5579809, Rasputin in Aedes aegypti

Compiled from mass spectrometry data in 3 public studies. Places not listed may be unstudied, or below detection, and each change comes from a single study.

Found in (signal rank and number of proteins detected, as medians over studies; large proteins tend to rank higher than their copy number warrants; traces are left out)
* testis (Aedes aegypti with Wolbachia pipientis)  rank 260 of 2400 (1 study)
* Aag-2 cells (Aedes aegypti with Chikungunya virus)  rank 200 of 1300 (1 study)
* Aag-2 cells  rank 260 of 1400 (1 study)
* midgut  rank 760 of 2900 (1 study)
* embryo (Aedes aegypti with Wolbachia pipientis)  rank 460 of 1000 (1 study)

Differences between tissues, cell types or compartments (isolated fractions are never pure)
* early embryo vs testis [Aedes aegypti]: 2.3-fold lower (n=3)